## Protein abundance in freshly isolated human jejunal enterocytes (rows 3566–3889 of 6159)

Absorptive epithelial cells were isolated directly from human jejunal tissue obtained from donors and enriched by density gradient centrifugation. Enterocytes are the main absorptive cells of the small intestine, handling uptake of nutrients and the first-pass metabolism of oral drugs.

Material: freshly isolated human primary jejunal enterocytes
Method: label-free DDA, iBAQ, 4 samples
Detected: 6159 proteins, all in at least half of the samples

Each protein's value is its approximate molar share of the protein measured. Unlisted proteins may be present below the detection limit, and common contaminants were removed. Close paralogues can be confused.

Gene name	Amount (ppm)	Seen in
PIR	7	4/4
PCBD2	7	4/4
TBC1D8B	7	4/4
AURKAIP1	7	3/4
SMAP2	7	4/4
CNOT9	6.9	4/4
RRM2B	6.9	4/4
RNASET2	6.9	4/4
HECTD4	6.9	4/4
SPTLC1	6.9	4/4
SLC25A12	6.9	4/4
WDR55	6.9	3/4
NUP50	6.9	4/4
ALG3	6.9	4/4
Q6ZSR9	6.9	4/4
DEGS2	6.9	3/4
Dr1	6.9	4/4
MAP1S	6.9	4/4
RAF1	6.9	4/4
MICALL2	6.9	4/4
ITGAV	6.9	4/4
SNX18	6.9	3/4
ABI3	6.9	3/4
ERGIC3	6.9	4/4
MRPL2	6.8	3/4
TBC1D10B	6.8	4/4
GTF2F2	6.8	4/4
Stx3	6.8	4/4
PLSCR1	6.8	3/4
HDGFL2	6.8	4/4
NPC1L1	6.8	4/4
Mapk8	6.8	4/4
GIPC1	6.8	4/4
UNC45A	6.8	4/4
CUTC	6.8	4/4
MLST8	6.8	2/4
NSUN2	6.8	4/4
Smarcb1	6.8	4/4
CRLS1	6.7	2/4
NUP85	6.7	4/4
PFDN1	6.7	4/4
STRBP	6.7	4/4
DTD1	6.7	4/4
FAF1	6.7	4/4
PATL1	6.7	4/4
RWDD4	6.7	2/4
ATL1	6.7	4/4
DAB1	6.7	4/4
GOLGA4	6.7	4/4
SHARPIN	6.7	2/4
RAB32	6.7	4/4
USP10	6.7	4/4
ENGASE	6.7	3/4
LAGE3	6.7	2/4
BSDC1	6.7	4/4
Lsm12	6.7	3/4
STAG2	6.7	4/4
HDAC6	6.7	4/4
ENPP4	6.6	3/4
FRG1	6.6	4/4
BIN1	6.6	4/4
FMC1	6.6	4/4
AFG1L	6.6	4/4
TRABD	6.6	4/4
RAB20	6.6	3/4
TRNT1	6.6	4/4
SPG21	6.6	4/4
NTMT1	6.6	4/4
EXOC4	6.6	4/4
NDUFB11	6.6	4/4
WIPF1	6.5	2/4
U2SURP	6.5	4/4
GTPBP1	6.5	4/4
LIAS	6.5	4/4
COMMD10	6.5	3/4
RANGRF	6.5	2/4
CLCN5	6.5	3/4
CETN2	6.5	4/4
ELAC2	6.5	4/4
NOP2	6.5	4/4
RASSF5	6.5	3/4
Txnl4a	6.5	4/4
GRWD1	6.5	3/4
COX15	6.5	3/4
DNMT1	6.4	4/4
THOC3	6.4	4/4
TNC	6.4	4/4
PI4K2B	6.4	3/4
ARL3	6.4	4/4
ACTN1	6.4	4/4
LRP1	6.4	4/4
AGO1	6.4	4/4
PI4KA	6.4	4/4
NT5C2	6.4	4/4
CNOT2	6.4	4/4
LPIN3	6.4	4/4
TBCD	6.4	3/4
FIBP	6.4	4/4
YBX2	6.4	4/4
WASHC4	6.3	4/4
NSUN4	6.3	4/4
FIP1L1	6.3	4/4
Gabarapl2	6.3	4/4
GDPD1	6.3	4/4
DBR1	6.3	3/4
HMGCS1	6.3	4/4
RELCH	6.3	4/4
LRRC57	6.3	4/4
DLG3	6.3	4/4
NHLRC3	6.3	4/4
ZFAND2B	6.3	3/4
LAS1L	6.3	4/4
TAF9/TAF9B	6.3	3/4
IK	6.3	4/4
LIPE	6.3	4/4
PANK4	6.3	4/4
B3GNT2	6.2	4/4
SEPTIN10	6.2	4/4
ISCU	6.2	4/4
VSIR	6.2	3/4
PDS5B	6.2	4/4
Tubb3	6.2	3/4
TTC1	6.2	4/4
SEPTIN8	6.2	4/4
SLC35B1	6.2	2/4
GID8	6.2	4/4
SMARCD2	6.2	4/4
SIAE	6.1	3/4
CTSC	6.1	4/4
LRATD2	6.1	3/4
Supt4h1b/Supt4h1a	6.1	3/4
STK26	6.1	4/4
FMO1	6.1	4/4
PTPN1	6.1	4/4
C1GALT1C1	6.1	4/4
GPKOW	6.1	4/4
SERPINA3	6.1	4/4
GLIPR2	6.1	4/4
LRPAP1	6.1	4/4
NBAS	6.1	4/4
MYL9	6.1	3/4
CASP9	6.1	3/4
BTN3A3	6.1	4/4
PLBD1	6.1	4/4
POLE3	6.1	4/4
PRKRA	6.1	4/4
UBQLN4	6.1	3/4
GMEB2	6.1	3/4
WDR44	6.1	4/4
ATP6V0A2	6.1	4/4
GGCX	6.1	4/4
ATXN2L	6.1	4/4
CDA	6.1	3/4
GSTM2	6.1	4/4
TEP1	6	4/4
RHPN2	6	4/4
CDC42BPG	6	4/4
MON1B	6	2/4
RING1	6	2/4
PTGFRN	6	4/4
CARNMT1	6	4/4
GPRIN3	6	4/4
HCK	6	4/4
SCYL2	6	4/4
DOCK5	6	4/4
GRK2	6	4/4
APOA2	6	4/4
CD3E	6	4/4
STAT2	6	4/4
QPCTL	6	2/4
SIKE1	5.9	3/4
SULT1C2	5.9	3/4
ARHGEF10L	5.9	4/4
GET1	5.9	3/4
GRB7	5.9	3/4
FUT8	5.9	3/4
IFITM3	5.9	3/4
ALG8	5.9	4/4
DAP	5.9	4/4
MIPEP	5.9	4/4
CAMSAP3	5.9	4/4
EHBP1	5.9	4/4
YTHDF2	5.9	4/4
RELL1	5.9	4/4
GOLGB1	5.9	4/4
TRIM22	5.9	4/4
B4GALT4	5.8	4/4
EPS15L1	5.8	4/4
NUP107	5.8	4/4
STRN3	5.8	4/4
SERPINB8	5.8	4/4
PRPSAP1	5.8	4/4
CDC42EP4	5.8	3/4
PAPSS1	5.8	4/4
MEAF6	5.8	4/4
PITPNM1	5.8	4/4
WDR18	5.8	4/4
POMP	5.8	2/4
PRKD2	5.8	4/4
STK4	5.8	4/4
EPHB4	5.8	4/4
MON2	5.8	4/4
NUDT12	5.8	4/4
Cnot11	5.7	4/4
DIS3L2	5.7	2/4
ITPRID2	5.7	4/4
COMMD6	5.7	4/4
RPA3	5.7	4/4
TTC39B	5.7	4/4
SLC2A13	5.7	2/4
INTS5	5.7	2/4
WASHC5	5.7	4/4
NDUFAF1	5.7	4/4
ELP3	5.7	4/4
MOCS3	5.7	4/4
SP100	5.7	4/4
MRPL32	5.7	4/4
Bcl2l1	5.7	3/4
MRPL58	5.7	4/4
DPF2	5.6	4/4
Cyfip2	5.6	4/4
RSU1	5.6	4/4
NUP160	5.6	4/4
STX17	5.6	4/4
CCDC90B	5.6	4/4
PUS1	5.6	4/4
OMA1	5.6	4/4
AKAP1	5.6	4/4
Inpp5a	5.6	4/4
TRAPPC11	5.6	4/4
PDP1	5.6	4/4
ERBB2	5.6	4/4
RCC1L	5.6	4/4
GTF2B	5.6	4/4
SLTM	5.6	4/4
MIA3	5.6	4/4
FAS	5.6	4/4
COA5	5.6	4/4
VIPAS39	5.6	4/4
PRKAB1	5.6	4/4
MEAK7	5.6	4/4
TSR2	5.6	2/4
TCERG1	5.6	4/4
GCH1	5.5	4/4
CSTF3	5.5	4/4
GALNT12	5.5	3/4
RIGI	5.5	4/4
Smug1	5.5	2/4
TDRKH	5.5	2/4
ARHGEF5	5.5	4/4
SLC23A1	5.5	4/4
HOPX	5.5	3/4
LGALS2	5.5	3/4
GZMK	5.5	4/4
RINT1	5.5	4/4
TMEM41B	5.5	4/4
FCHO2	5.5	4/4
AAK1	5.4	4/4
BCL10	5.4	4/4
NISCH	5.4	4/4
CKAP5	5.4	4/4
HNF1A	5.4	4/4
GIMAP4	5.4	4/4
HMBS	5.4	4/4
CUL4A	5.4	4/4
HIKESHI	5.4	2/4
DCTD	5.4	4/4
DNAJC5	5.4	4/4
CDK18	5.4	4/4
METTL17	5.4	4/4
ATXN10	5.4	4/4
KLF4	5.4	3/4
GRAMD4	5.4	4/4
UGT1A5	5.4	2/4
CPTP	5.4	4/4
SWAP70	5.4	4/4
GSK3B	5.4	4/4
CHGB	5.4	4/4
LEMD3	5.3	4/4
RNF121	5.3	2/4
TBCC	5.3	3/4
TMF1	5.3	4/4
USE1	5.3	4/4
EIF4E2	5.3	3/4
SNRNP27	5.3	3/4
KPNA1	5.3	4/4
TLDC2	5.3	2/4
DOHH	5.3	2/4
CLU	5.3	4/4
USP15	5.3	4/4
BZW2	5.3	4/4
SMPD4	5.3	4/4
SLC31A1	5.3	3/4
SLC6A4	5.3	3/4
UCK2	5.3	3/4
CDCP1	5.3	4/4
MTFR1	5.3	4/4
FEZ2	5.3	4/4
TCOF1	5.2	4/4
UGT1A4	5.2	3/4
DYM	5.2	3/4
UQCC5	5.2	3/4
MAPKAPK3	5.2	4/4
DPP9	5.2	4/4
FAM20B	5.2	4/4
TMEM102	5.2	3/4
MROH1	5.2	4/4
ACYP2	5.2	4/4
CYP51A1	5.2	4/4
SYTL1	5.2	2/4
JUN	5.2	3/4
BABAM1	5.2	4/4
QTRT1	5.2	3/4
SLC1A1	5.2	3/4
PLA2G12A	5.2	4/4
SOD3	5.2	2/4
CIAO2A	5.1	2/4
CD63	5.1	4/4
AK6	5.1	2/4
MVK	5.1	4/4
DNAJB6	5.1	3/4
CRYZL1	5.1	4/4
VPS4A	5.1	4/4
PNKP	5.1	4/4